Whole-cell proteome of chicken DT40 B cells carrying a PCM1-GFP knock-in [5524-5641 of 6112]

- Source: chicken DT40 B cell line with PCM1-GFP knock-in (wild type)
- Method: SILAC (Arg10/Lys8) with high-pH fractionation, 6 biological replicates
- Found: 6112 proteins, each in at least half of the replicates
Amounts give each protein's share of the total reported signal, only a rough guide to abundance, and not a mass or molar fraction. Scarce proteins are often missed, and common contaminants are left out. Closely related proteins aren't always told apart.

ZBTB25 (Uncharacterized protein): 1.1 ppm, seen in 4 of 6; F1NV40 (Uncharacterized protein): 1.1 ppm, seen in 4 of 6; MBD4 (Uncharacterized protein): 1.1 ppm, seen in 4 of 6; CLCN7 (Chloride channel protein): 1.1 ppm, seen in 5 of 6; LARP6 (Isoform of F1NWE6, Uncharacterized protein): 1.1 ppm, seen in 4 of 6; TWF1 (Uncharacterized protein): 1.1 ppm, seen in 5 of 6; NFIC (Nuclear factor 1 C-type): 1.1 ppm, seen in 5 of 6; ITGB1BP1 (Isoform of E1BY82, Uncharacterized protein): 1.1 ppm, seen in 3 of 6; UMAD1 (Uncharacterized protein): 1.1 ppm, seen in 5 of 6; SIRT3 (Uncharacterized protein): 1.1 ppm, seen in 5 of 6; EXOC6B (Uncharacterized protein): 1.1 ppm, seen in 4 of 6.
TPRKB (Uncharacterized protein): 1.1 ppm, seen in 4 of 6; A0A1D5PUA1 (Isoform of E1BSZ6, Uncharacterized protein): 1 ppm, seen in 4 of 6; ARL14EP (Isoform of F1NIP8, Uncharacterized protein): 1 ppm, seen in 3 of 6; E1C066 (Uncharacterized protein): 1 ppm, seen in 4 of 6; SMYD5 (Protein-lysine N-trimethyltransferase SMYD5): 1 ppm, seen in 5 of 6; Gga.22335 (Zinc finger and BTB domain-containing protein 1): 1 ppm, seen in 5 of 6; UPB1 (Uncharacterized protein): 1 ppm, seen in 3 of 6; E4F1 (Uncharacterized protein): 1 ppm, seen in 3 of 6; TMEM189 (Uncharacterized protein): 1 ppm, seen in 4 of 6; A0A1D5NWM3 (Isoform of A0A1D5NWT7, Uncharacterized protein): 1 ppm, seen in 5 of 6; ATE1 (Uncharacterized protein): 1 ppm.
SEL1L3 (Uncharacterized protein): 1 ppm, seen in 4 of 6; E1BXR9 (Uncharacterized protein): 1 ppm, seen in 5 of 6; HYKK (Isoform of E1C5M4, Uncharacterized protein): 1 ppm, seen in 5 of 6; LPIN2 (Isoform of A0A1D5PV53, Uncharacterized protein): 1 ppm, seen in 4 of 6; ATF6 (Uncharacterized protein): 1 ppm, seen in 5 of 6; DGKQ (Diacylglycerol kinase): 1 ppm, seen in 4 of 6; GSTA (Glutathione S-transferase): 1 ppm, seen in 4 of 6; ZFAND5 (Uncharacterized protein): 1 ppm, seen in 5 of 6; CDC20 (Uncharacterized protein): 1 ppm, seen in 5 of 6; BTRC (Isoform of A0A1D5P3W6, Uncharacterized protein): 1 ppm, seen in 3 of 6; PARD6B (PAR6B): 1 ppm, seen in 4 of 6.
SEMA4D (Semaphorin-4D): 1 ppm, seen in 3 of 6; A0A1L1RJY8 (Isoform of R4GM53, Uncharacterized protein): 1 ppm, seen in 3 of 6; RBM41 (Uncharacterized protein): 1 ppm; USP45 (Ubiquitin carboxyl-terminal hydrolase): 0.99 ppm, seen in 4 of 6; DLG5 (Isoform of A0A1D5PAJ9, Uncharacterized protein): 0.99 ppm; LOC101750393 (Uncharacterized protein): 0.99 ppm, seen in 5 of 6; ZNF76 (Uncharacterized protein): 0.98 ppm, seen in 5 of 6; TGIF1 (Homeobox protein AKR): 0.98 ppm, seen in 3 of 6; A0A1L1RTI0 (Uncharacterized protein): 0.98 ppm, seen in 4 of 6; A0A1D5PAC9 (Uncharacterized protein): 0.98 ppm, seen in 3 of 6; F1NEQ4 (Uncharacterized protein): 0.98 ppm, seen in 5 of 6.
GMEB2 (Uncharacterized protein): 0.98 ppm, seen in 4 of 6; A0A1D5PTJ0 (Uncharacterized protein): 0.97 ppm, seen in 3 of 6; METTL22 (Isoform of A0A1D5PKP5, Uncharacterized protein): 0.97 ppm, seen in 3 of 6; LOC107050444 (Isoform of A0A1D5P771, Uncharacterized protein): 0.97 ppm, seen in 4 of 6; ABCD2 (Uncharacterized protein): 0.97 ppm, seen in 3 of 6; ATP2B2 (Calcium-transporting ATPase): 0.97 ppm, seen in 4 of 6; CRY1 (Cryptochrome-1): 0.97 ppm, seen in 4 of 6; A0A1L1RS60 (Uncharacterized protein): 0.97 ppm, seen in 4 of 6; FITM2 (Uncharacterized protein): 0.97 ppm, seen in 5 of 6; PDSS1 (Uncharacterized protein): 0.96 ppm, seen in 4 of 6; ETV3 (Uncharacterized protein): 0.96 ppm.
CACUL1 (Uncharacterized protein): 0.96 ppm, seen in 4 of 6; GAB3 (Uncharacterized protein): 0.95 ppm, seen in 4 of 6; MED13L (Isoform of F1NDJ8, Uncharacterized protein): 0.95 ppm, seen in 3 of 6; TMOD1 (Uncharacterized protein): 0.95 ppm, seen in 5 of 6; GTF3C6 (Uncharacterized protein): 0.95 ppm, seen in 3 of 6; SNRPF (Uncharacterized protein): 0.95 ppm, seen in 4 of 6; SIRT4 (NAD-dependent protein deacylase): 0.95 ppm; LYSMD3 (LysM and putative peptidoglycan-binding domain-containing protein 3): 0.95 ppm, seen in 4 of 6; HDHD2 (Uncharacterized protein): 0.95 ppm, seen in 4 of 6; FAM63B (Ubiquitin carboxyl-terminal hydrolase): 0.94 ppm, seen in 5 of 6; ANKIB1 (Uncharacterized protein): 0.94 ppm, seen in 5 of 6.
PREP2 (TALE homeodomain transcription factor Prep2): 0.94 ppm, seen in 4 of 6; CEP85L (Isoform of A0A1D5PKU5, Uncharacterized protein): 0.94 ppm; JUN (Transcription factor Jun): 0.94 ppm, seen in 5 of 6; Lpin1 (Isoform of E1BWY2, Lipin 1): 0.94 ppm, seen in 5 of 6; HSP25 (Uncharacterized protein): 0.94 ppm, seen in 4 of 6; CCDC28A (Uncharacterized protein): 0.94 ppm, seen in 5 of 6; GDAP2 (Uncharacterized protein): 0.94 ppm, seen in 5 of 6; PUS7L (Uncharacterized protein): 0.93 ppm, seen in 4 of 6; RLIM (Uncharacterized protein): 0.93 ppm, seen in 4 of 6; PHC1 (Uncharacterized protein): 0.93 ppm, seen in 4 of 6; TAF1D (Uncharacterized protein): 0.92 ppm, seen in 4 of 6.
BLOC1S6 (Biogenesis of lysosome-related organelles complex 1 subunit 6): 0.92 ppm; E1BXL5 (Uncharacterized protein): 0.92 ppm, seen in 3 of 6; A0A1L1RR27 (Uncharacterized protein): 0.92 ppm, seen in 4 of 6; TOPORS (Uncharacterized protein): 0.92 ppm, seen in 4 of 6; SLC30A6 (Zinc transporter 6): 0.91 ppm, seen in 4 of 6; P3H1 (Prolyl 3-hydroxylase 1): 0.91 ppm, seen in 3 of 6; DERL2 (Isoform of A0A1D5PW06, Derlin): 0.91 ppm, seen in 5 of 6; RSBN1 (Uncharacterized protein): 0.91 ppm, seen in 3 of 6; TANC1 (Uncharacterized protein): 0.9 ppm, seen in 5 of 6; SNX13 (Isoform of E1C7R8, Uncharacterized protein): 0.9 ppm, seen in 5 of 6; HJURP (Uncharacterized protein): 0.9 ppm, seen in 4 of 6.
LRRC42 (Uncharacterized protein): 0.9 ppm, seen in 5 of 6; F1P2Z1 (Uncharacterized protein): 0.9 ppm, seen in 5 of 6; MAPK11 (Mitogen-activated protein kinase): 0.9 ppm, seen in 5 of 6; PIK3R1 (Isoform of A0A1D5PUK7, Uncharacterized protein): 0.9 ppm, seen in 5 of 6; SEC14L1 (Isoform of A0A1D5P5E8, Uncharacterized protein): 0.9 ppm, seen in 5 of 6; A0A1L1RT89 (Uncharacterized protein): 0.9 ppm, seen in 5 of 6; P33MONOX (Putative monooxygenase p33MONOX): 0.89 ppm, seen in 5 of 6; F1NU19 (Uncharacterized protein): 0.89 ppm, seen in 4 of 6; FASTKD3 (Uncharacterized protein): 0.89 ppm, seen in 4 of 6; KBTBD2 (Uncharacterized protein): 0.89 ppm, seen in 4 of 6; SLMO2 (PRELI/MSF1 domain-containing protein): 0.89 ppm, seen in 5 of 6.
PRKCZ (Isoform of E1BQN6, Uncharacterized protein): 0.89 ppm; A0A1D5P417 (Uncharacterized protein): 0.89 ppm, seen in 5 of 6; ORAI1 (Calcium release-activated calcium channel protein 1): 0.89 ppm, seen in 5 of 6; THUMPD2 (Uncharacterized protein): 0.88 ppm, seen in 4 of 6; B4GALT4 (Uncharacterized protein): 0.88 ppm, seen in 5 of 6; LCLAT1 (Lysocardiolipin acyltransferase 1): 0.87 ppm, seen in 3 of 6; PCGF1 (Uncharacterized protein): 0.87 ppm, seen in 4 of 6; ZFP36L2 (Isoform of A0A1D5NZW0, Uncharacterized protein): 0.87 ppm, seen in 5 of 6; MVB12A (Multivesicular body subunit 12A): 0.87 ppm, seen in 5 of 6; CYFIP1 (Uncharacterized protein): 0.86 ppm, seen in 4 of 6; BLZF1 (Uncharacterized protein): 0.86 ppm.
FNTB (Uncharacterized protein): 0.86 ppm, seen in 3 of 6; RAB3C (Uncharacterized protein): 0.85 ppm; DPF3 (Zinc finger protein DPF3): 0.85 ppm; FANCB (Uncharacterized protein): 0.85 ppm, seen in 4 of 6; ORAOV1 (Isoform of F1NS83, Uncharacterized protein): 0.85 ppm, seen in 3 of 6; SNX18 (Sorting nexin): 0.85 ppm, seen in 3 of 6; NRK (Isoform of F6SVU3, Uncharacterized protein): 0.85 ppm, seen in 5 of 6; PCMTD1 (Protein-L-isoaspartate O-methyltransferase domain-containing protein 1): 0.85 ppm, seen in 4 of 6.